## Danio rerio col28a1a – Collagen alpha-1(XXVIII) chain isoform X1

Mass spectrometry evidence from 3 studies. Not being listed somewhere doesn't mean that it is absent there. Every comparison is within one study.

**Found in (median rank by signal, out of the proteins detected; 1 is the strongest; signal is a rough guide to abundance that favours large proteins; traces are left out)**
eye  #250 of 1700 (2 studies, 120 to 380)

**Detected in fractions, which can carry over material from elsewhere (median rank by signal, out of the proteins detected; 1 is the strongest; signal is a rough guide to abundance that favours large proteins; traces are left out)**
lens, nucleus  #120 of 1500 (1 study)
lens, cortex  #210 of 1600 (1 study)